**KCTD12 (BTB/POZ domain-containing protein KCTD12), Homo sapiens (entries 1 to 288 of 865)**

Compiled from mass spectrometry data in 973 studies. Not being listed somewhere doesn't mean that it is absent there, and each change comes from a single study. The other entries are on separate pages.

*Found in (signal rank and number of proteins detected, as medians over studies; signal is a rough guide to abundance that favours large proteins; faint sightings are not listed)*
- lentoid bodies [no. 77 of 8700 (1 study)]
- aortic smooth muscle cells [no. 92 of 5300 (1 study)]
- lung microvascular endothelial cells [no. 98 of 4600 (1 study)]
- endothelial colony forming cells [no. 140 of 8300 (1 study)]
- microglia [no. 160 of 7200 (1 study)]
- macrophages [no. 130 of 3600 (2 studies, 120 to 140)]
- pancreatic β-like cell spheroids [no. 120 of 2400 (1 study)]
- spleen [no. 140 of 3200 (1 study)]
- teratoma [no. 160 of 3400 (1 study)]
- dental pulp [no. 85 of 870 (1 study)]
- cerebellar white matter [no. 87 of 890 (1 study)]
- cultured adipocytes [no. 240 of 6000 (1 study)]
- kidney endothelial cells [no. 280 of 8500 (1 study)]
- intermediate monocytes [no. 200 of 4100 (1 study)]
- liver endothelial cells [no. 290 of 8400 (1 study)]
- lung endothelial cells [no. 310 of 8500 (1 study)]
- liver sinusoidal endothelial cells [no. 290 of 6800 (1 study)]
- brain endothelial cells [no. 330 of 8500 (1 study)]
- dermal lymphatic endothelial cells [no. 260 of 4600 (1 study)]
- iPSC-derived podocytes [no. 220 of 3400 (1 study)]
- monocytes [no. 210 of 2900 (4 studies, 110 to 280)]
- medulloblastoma tumor [no. 360 of 8300 (1 study)]
- lung airway cells [no. 150 of 1500 (1 study)]
- Purkinje cells [no. 230 of 3400 (1 study)]
- Flp-In T-REx 293 cells [no. 370 of 8300 (1 study)]
- small airway [no. 210 of 2600 (1 study)]
- carotid artery [no. 190 of 2200 (1 study)]
- osteoblasts [no. 350 of 7100 (1 study)]
- iPSC-derived microglia [no. 300 of 4800 (4 studies, 68 to 410)]
- trigeminal ganglion [no. 210 of 2300 (1 study)]
- iPSC-derived macrophages [no. 310 of 4500 (4 studies, 62 to 450)]
- cardiac endothelial cells [no. 430 of 8400 (1 study)]
- monocytes (Homo sapiens with Zika virus) [no. 250 of 2800 (1 study)]
- skull [no. 320 of 4200 (2 studies, 150 to 480)]
- lung adenocarcinoma cells [no. 380 of 5600 (3 studies, 280 to 3900)]
- medulloblastoma [no. 440 of 7700 (2 studies, 340 to 530)]
- blood outgrowth endothelial cells [no. 470 of 8300 (1 study)]
- aortic endothelial cells [no. 420 of 6100 (2 studies, 340 to 490)]
- bone marrow mesenchymal stem cells [no. 340 of 4000 (3 studies, 270 to 880)]
- jejunal mucosa [no. 430 of 6400 (1 study)]
- brain microvascular endothelial cells [no. 380 of 4900 (5 studies, 180 to 650)]
- melanoma tumor [no. 280 of 2700 (1 study)]
- thoracic aorta [no. 470 of 6800 (1 study)]
- monocyte-derived macrophages [no. 350 of 3900 (10 studies, middle half 230 to 680)]
- bone marrow stromal cells [no. 300 of 2800 (2 studies, 290 to 320)]
- placental villi [no. 340 of 3200 (1 study)]
- spinal cord [no. 170 of 820 (1 study)]
- subplate [no. 180 of 830 (1 study)]
- circulating osteoprogenitor cells [no. 330 of 2900 (1 study)]
- colon submucosa/wall [no. 350 of 3000 (1 study)]
- vestibular schwannoma [no. 150 of 530 (1 study)]
- umbilical vein endothelial cells [no. 500 of 5400 (5 studies, 220 to 770)]
- placenta barrier model [no. 580 of 7000 (1 study)]
- HEK293 Flp-In cells [no. 630 of 8400 (1 study)]
- mature monocyte-derived dendritic cells (Homo sapiens with human herpesvirus 2) [no. 460 of 3800 (1 study)]
- metastatic pancreatic ductal adenocarcinoma tumor [no. 640 of 7000 (1 study)]
- lung [no. 420 of 3100 (11 studies, middle half 370 to 600)]
- monocyte-derived mature dendritic cells (Homo sapiens with Human alphaherpesvirus 2) [no. 480 of 3900 (1 study)]
- olfactory mucosa [no. 440 of 3300 (1 study)]
- pancreatic tumor [no. 690 of 7600 (3 studies, 670 to 730)]
- breast [no. 380 of 2300 (6 studies, 220 to 840)]
- stem cell-derived cardiomyocyte aggregates [no. 510 of 4000 (1 study)]
- fibroblastic foci [no. 360 of 2000 (2 studies, 320 to 400)]
- mature monocyte-derived dendritic cells (Homo sapiens with human herpesvirus 1) [no. 500 of 3800 (1 study)]
- breast tumor [no. 460 of 3100 (8 studies, middle half 310 to 1100)]
- dental pulp stem cells [no. 540 of 4400 (1 study)]
- coronary artery endothelial cells [no. 520 of 3900 (4 studies, 370 to 1000)]
- monocyte-derived mature dendritic cells (Homo sapiens with Human alphaherpesvirus 1) [no. 520 of 3900 (1 study)]
- carotid atherosclerotic plaque [no. 460 of 3000 (2 studies, 340 to 590)]
- HUVEC [no. 660 of 6000 (7 studies, 230 to 1500)]
- dermis [no. 360 of 1800 (2 studies, 320 to 400)]
- placental villi (Homo sapiens with Zika virus) [no. 480 of 3200 (1 study)]
- HD-MB03 cells [no. 570 of 4300 (2 studies, 510 to 630)]
- T-REx-293 cells [no. 730 of 7100 (2 studies, 460 to 1000)]
- cerebellum [no. 530 of 3700 (5 studies, 250 to 680)]
- placenta [no. 350 of 1600 (3 studies, 280 to 440)]
- aortic valve [no. 550 of 3800 (1 study)]
- lung tumor [no. 610 of 4700 (5 studies, 330 to 1200)]
- mitral valve [no. 480 of 3000 (1 study)]
- HEK293T cells (Homo sapiens with Human immunodeficiency virus 2) [no. 260 of 820 (1 study)]
- CHP-212 cells [no. 390 of 1900 (1 study)]
- exocrine pancreas parenchyma [no. 450 of 2500 (1 study)]
- mature scar [no. 340 of 1400 (1 study)]
- HEK293T cells (Homo sapiens with Human immunodeficiency virus 1) [no. 260 of 800 (1 study)]
- adrenal gland [no. 730 of 6300 (3 studies, 470 to 1300)]
- dentate gyrus [no. 640 of 4900 (1 study)]
- decidua [no. 400 of 1900 (1 study)]
- bone marrow mesenchymal stromal cells [no. 650 of 4800 (2 studies, 480 to 810)]
- thyroid [no. 410 of 1900 (3 studies, 350 to 1100)]
- lung alveoli [no. 390 of 1700 (1 study)]
- SQ20B cells [no. 540 of 3200 (1 study)]
- bone marrow mesenchymal progenitor cells [no. 560 of 3500 (1 study)]
- Flp-In 293 cells [no. 840 of 7700 (1 study)]
- monocyte-derived mature dendritic cells [no. 600 of 3900 (1 study)]
- mammary gland [no. 300 of 950 (1 study)]
- CA1 region of hippocampus [no. 710 of 5300 (1 study)]
- temporal artery [no. 630 of 4200 (1 study)]
- pancreatic stroma [no. 450 of 2000 (1 study)]
- subcutaneous adipose tissue [no. 560 of 3100 (4 studies, 370 to 1800)]
- ovary [no. 600 of 3600 (2 studies, 400 to 800)]
- meninges [no. 530 of 2800 (2 studies, 280 to 780)]
- midbrain organoids [no. 800 of 6300 (1 study)]
- brainstem organoids [no. 550 of 3000 (1 study)]
- lymph node [no. 450 of 2000 (1 study)]
- dermal interstitial fluid [no. 370 of 1300 (1 study)]
- mature monocyte-derived dendritic cells [no. 630 of 3800 (1 study)]
- 3D bone model [no. 590 of 3300 (1 study)]
- bronchoalveolar lavage fluid [no. 440 of 1800 (5 studies, 300 to 590)]
- ovarian carcinoma [no. 690 of 4400 (1 study)]
- synovial membrane [no. 870 of 7000 (1 study)]
- alveoli [no. 390 of 1400 (1 study)]
- stem cell-derived islets [no. 720 of 4700 (1 study)]
- endothelial cells [no. 690 of 4300 (1 study)]
- rectal cancer [no. 680 of 4000 (1 study)]
- ovarian tumor [no. 920 of 7300 (3 studies, 500 to 970)]
- breast lobules [no. 320 of 900 (1 study)]
- HEK293T cells [no. 790 of 5300 (45 studies, middle half 560 to 1000)]
- Hs 766T cells [no. 570 of 2700 (1 study)]
- sural nerve [no. 330 of 920 (1 study)]
- colon mucosa [no. 670 of 3700 (4 studies, 420 to 720)]
- cortical plate [no. 560 of 2600 (1 study)]
- honeycomb cyst airway [no. 660 of 3500 (1 study)]
- epithelium overlying fibroblastic foci [no. 560 of 2500 (1 study)]
- glioblastoma cells [no. 780 of 4800 (6 studies, 300 to 1800)]
- olfactory bulb [no. 620 of 3000 (2 studies, 560 to 690)]
- thyroid gland [no. 720 of 4000 (3 studies, 620 to 740)]
- skin [no. 670 of 3400 (9 studies, middle half 530 to 720)]
- internal thoracic artery endothelial cells [no. 630 of 3000 (1 study)]
- middle temporal gyrus [no. 660 of 3200 (1 study)]
- bronchial epithelial cells (Homo sapiens with Severe acute respiratory syndrome coronavirus 2) [no. 850 of 5400 (1 study)]
- glioblastoma tumor [no. 650 of 3100 (1 study)]
- arterial media [no. 300 of 670 (1 study)]
- substantia nigra [no. 670 of 3200 (4 studies, 550 to 1100)]
- sonicate fluid [no. 510 of 1900 (2 studies, 460 to 570)]
- infrarenal aorta [no. 570 of 2300 (1 study)]
- appendix [no. 540 of 2000 (1 study)]
- visceral adipose tissue [no. 570 of 2300 (3 studies, 330 to 600)]
- mesenchymal stem cells [no. 840 of 4800 (4 studies, 460 to 1800)]
- esophagus [no. 920 of 5800 (3 studies, 650 to 2000)]
- choroid plexus organoids [no. 960 of 6300 (1 study)]
- peripheral nerve [no. 260 of 450 (1 study)]
- meningioma [no. 400 of 1100 (3 studies, 190 to 480)]
- high-grade glioma [no. 720 of 3500 (2 studies, 530 to 900)]
- brainstem [no. 770 of 4000 (1 study)]
- oral squamous cell carcinoma [no. 820 of 4600 (1 study)]
- blood neutrophils [no. 760 of 3800 (9 studies, middle half 630 to 860)]
- bronchial epithelial cells (Homo sapiens with Severe acute respiratory syndrome-related coronavirus) [no. 910 of 5400 (1 study)]
- iPSC-derived midbrain dopaminergic neurons [no. 1000 of 6800 (2 studies, 420 to 1600)]
- cerebellar cortex [no. 420 of 1100 (2 studies, 100 to 740)]
- peripheral blood mononuclear cells [no. 960 of 5900 (5 studies, 360 to 3500)]
- LUHMES cells [no. 860 of 4700 (2 studies, 630 to 1100)]
- colon [no. 830 of 4300 (8 studies, middle half 590 to 960)]
- pancreatic neuroendocrine neoplasm [no. 1100 of 7000 (1 study)]
- perirhinal cortex [no. 880 of 4900 (1 study)]
- duodenum [no. 460 of 1300 (2 studies, 360 to 570)]
- urinary bladder [no. 700 of 3100 (2 studies, 690 to 720)]
- dorsal subventricular zone [no. 350 of 770 (1 study)]
- vertebra [no. 960 of 5700 (1 study)]
- HBEC3-KT cells [no. 860 of 4600 (1 study)]
- hepatic stellate cells [no. 1000 of 6400 (1 study)]
- Huh7 xenograft tumor (Homo sapiens with Mus musculus) [no. 850 of 4400 (1 study)]
- HEK293 cells [no. 960 of 5500 (46 studies, middle half 650 to 1400)]
- MO3.13 cells [no. 560 of 1800 (4 studies, 440 to 650)]
- testis [no. 810 of 3900 (2 studies, 280 to 1300)]
- ABC-1 cells [no. 750 of 3300 (1 study)]
- neuroblastoma cells [no. 800 of 3800 (1 study)]
- articular chondrocytes [no. 1100 of 7200 (1 study)]
- tumor [no. 1000 of 6200 (1 study)]
- upper respiratory tract swabs (Homo sapiens with Severe acute respiratory syndrome coronavirus 2) [no. 460 of 1200 (1 study)]
- neutrophils [no. 720 of 3100 (4 studies, 430 to 1300)]
- pleura [no. 980 of 5500 (1 study)]
- U251 cells [no. 970 of 5400 (3 studies, 500 to 1000)]
- iPSC-derived dopaminergic neurons [no. 1200 of 8800 (1 study)]
- sensorimotor cortex [no. 760 of 3200 (1 study)]
- temporal cortex [no. 930 of 4800 (2 studies, 650 to 1200)]
- glomerulus [no. 550 of 1700 (4 studies, 460 to 750)]
- iPSC-derived endothelial cells [no. 1100 of 6700 (1 study)]
- synovial fibroblasts [no. 880 of 4100 (2 studies, 330 to 1400)]
- HEK293A cells [no. 910 of 4400 (1 study)]
- hCMEC/D3 cells [no. 1000 of 5500 (2 studies, 980 to 1100)]
- brain [no. 930 of 4500 (4 studies, 870 to 1300)]
- uterosacral ligament [no. 410 of 870 (1 study)]
- thrombus [no. 680 of 2300 (1 study)]
- cardiac microtissue [no. 820 of 3300 (1 study)]
- entorhinal cortex [no. 990 of 4800 (1 study)]
- kidney organoids [no. 890 of 3800 (2 studies, 360 to 1400)]
- chorionic villi [no. 490 of 1100 (2 studies, 420 to 550)]
- coronary artery smooth muscle cells [no. 840 of 3400 (1 study)]
- pelvis [no. 1100 of 5400 (1 study)]
- skull bone marrow [no. 960 of 4300 (1 study)]
- femoral artery [no. 890 of 3600 (1 study)]
- iPSC-derived astrocytes [no. 1200 of 6900 (3 studies, 320 to 1200)]
- tonsil [no. 880 of 3600 (2 studies, 760 to 1000)]
- cytotrophoblast progenitor cells [no. 800 of 2900 (1 study)]
- cerebral organoids [no. 1100 of 5700 (8 studies, middle half 760 to 1900)]
- tubulointerstitium [no. 540 of 1300 (1 study)]
- intestine [no. 730 of 2400 (2 studies, 160 to 1300)]
- craniopharyngioma [no. 910 of 3600 (1 study)]
- melanoma [no. 1300 of 7300 (3 studies, 400 to 1900)]
- striatum [no. 440 of 840 (1 study)]
- 293T cells (Homo sapiens with Severe acute respiratory syndrome coronavirus 2) [no. 1300 of 7600 (1 study)]
- kidney [no. 860 of 3200 (7 studies, 360 to 1300)]
- cortical organoids [no. 1100 of 4900 (4 studies, 570 to 1400)]
- heart left ventricle [no. 1000 of 4300 (4 studies, 830 to 1800)]
- head and neck squamous cell carcinoma tumor [no. 1500 of 9200 (1 study)]
- surgical drain fluid [no. 640 of 1700 (1 study)]
- HMEC-1 cells [no. 910 of 3300 (1 study)]
- U-87 MG cells [no. 1100 of 5200 (4 studies, 780 to 2100)]
- colorectal tumor [no. 1000 of 4000 (5 studies, 700 to 1400)]
- nasal mucosa [no. 790 of 2400 (2 studies, 330 to 1300)]
- hippocampal graft (Homo sapiens with Mus musculus) [no. 1400 of 7600 (1 study)]
- skin dermal-epidermal junction [no. 500 of 920 (1 study)]
- paraganglioma [no. 980 of 3500 (1 study)]
- hippocampus [no. 1100 of 4100 (4 studies, 660 to 1300)]
- bronchial epithelial cells [no. 1000 of 3600 (2 studies, 970 to 1000)]
- ileum [no. 990 of 3500 (1 study)]
- abdominal aorta [no. 410 of 600 (1 study)]
- left ventricle [no. 1200 of 5000 (5 studies, 630 to 1500)]
- brain organoids (Homo sapiens with Oropouche virus) [no. 1200 of 5200 (1 study)]
- gastric tumor stroma [no. 660 of 1500 (1 study)]
- lymph node perfusate [no. 650 of 1500 (1 study)]
- kidney tubules [no. 1200 of 5000 (1 study)]
- low-density neutrophils [no. 950 of 3100 (1 study)]
- pancreatic islets [no. 1200 of 4700 (3 studies, 280 to 3100)]
- medulla oblongata [no. 930 of 2900 (1 study)]
- cardiac fibroblasts [no. 980 of 3200 (2 studies, 550 to 1400)]
- KCNR cells [no. 1600 of 8700 (1 study)]
- naive B cells [no. 750 of 1800 (1 study)]
- anus [no. 890 of 2600 (1 study)]
- left ventricle myocardium [no. 930 of 2700 (2 studies, 540 to 1300)]
- cerebral cortex [no. 1200 of 4600 (6 studies, 67 to 1900)]
- THP-1 macrophages [no. 1300 of 5200 (8 studies, middle half 910 to 1800)]
- endometrium [no. 1100 of 4000 (1 study)]
- mobilized peripheral blood CD34+ cells [no. 1600 of 8300 (1 study)]
- SNU-387 cells [no. 1400 of 6300 (2 studies, 1300 to 1500)]
- premotor cortex [no. 1100 of 3700 (1 study)]
- air-liquid interface bronchial epithelial cultures (Homo sapiens with Rhinovirus C) [no. 790 of 1900 (1 study)]
- OVSAHO cells [no. 1300 of 5000 (1 study)]
- medial ganglionic eminence [no. 500 of 760 (1 study)]
- aqueous humor [no. 660 of 1300 (2 studies, 170 to 1100)]
- occipital artery [no. 1200 of 4200 (1 study)]
- bile duct [no. 1200 of 4600 (1 study)]
- QH cells [no. 1100 of 3500 (1 study)]
- kidney tubulointerstitium [no. 1500 of 6800 (1 study)]
- drain fluid [no. 710 of 1500 (1 study)]
- HaCaT cells [no. 1200 of 3900 (7 studies, 510 to 2200)]
- A431 cells [no. 1200 of 4400 (1 study)]
- Tig120 fibroblasts [no. 1100 of 3500 (1 study)]
- pancreas [no. 1100 of 3600 (6 studies, 530 to 1700)]
- right atrial appendage [no. 1200 of 3900 (1 study)]
- AML blasts [no. 1400 of 5800 (2 studies, 1100 to 1800)]
- sputum [no. 800 of 1800 (3 studies, 490 to 1100)]
- iris [no. 1000 of 2800 (1 study)]
- Expi293F cells [no. 1100 of 3400 (1 study)]
- epiretinal membrane [no. 650 of 1200 (1 study)]
- DKFZ-BT66 cells [no. 1400 of 5700 (1 study)]
- right atrium [no. 1400 of 5200 (2 studies)]
- iPSC-derived cortical neurons [no. 1400 of 5500 (2 studies, 890 to 2000)]
- RCC4 cells [no. 1500 of 6300 (1 study)]
- glomeruli [no. 840 of 1900 (3 studies, 400 to 930)]
- bone marrow stromal stem cells [no. 1200 of 3700 (1 study)]
- tumor interstitial fluid [no. 920 of 2200 (1 study)]
- iPSC-derived cardiac cells [no. 1600 of 6800 (1 study)]
- amnion [no. 900 of 2100 (1 study)]
- CD34+ hematopoietic stem/progenitor cells [no. 1600 of 7000 (1 study)]
- N/TERT keratinocytes [no. 1300 of 4700 (1 study)]
- myoblasts [no. 870 of 2000 (1 study)]
- AML cells [no. 1600 of 6300 (2 studies, 1400 to 1700)]
- SK-N-SH cells [no. 1100 of 3300 (1 study)]
- Burkitt lymphoma tumor [no. 1400 of 4900 (1 study)]
- epithelial cells [no. 1100 of 2900 (1 study)]
- cardiac organoids [no. 1400 of 5000 (2 studies)]
- iPSC-derived cardiomyocytes [no. 1400 of 4600 (6 studies, 150 to 2500)]
- HL-60 cells [no. 1200 of 3700 (2 studies, 1100 to 1400)]
- HMy2.C1R cells [no. 1800 of 7700 (1 study)]
- induced neurons [no. 1700 of 6700 (4 studies, 940 to 3300)]
- skeletal muscle myotubes [no. 1200 of 3400 (2 studies, 940 to 1400)]
- white matter [no. 1500 of 5200 (2 studies, 1300 to 1700)]
- gingival crevicular fluid (Homo sapiens with microbial community) [no. 1000 of 2500 (1 study)]
- skin tumor [no. 1200 of 3500 (2 studies, 230 to 2200)]
- muscle-tendon tissue [no. 1100 of 3000 (1 study)]
- colorectal adenoma [no. 1500 of 5200 (2 studies, 1300 to 1700)]
- temporal lobe [no. 1300 of 3800 (1 study)]
- left atrium [no. 1500 of 5300 (1 study)]
- dermal fibroblasts [no. 1600 of 5700 (9 studies, middle half 1100 to 1700)]
- intervertebral disc (Homo sapiens with Mycobacterium tuberculosis) [no. 780 of 1400 (1 study)]
- NUGC cells [no. 1000 of 2200 (1 study)]
- myocardium [no. 1100 of 2800 (1 study)]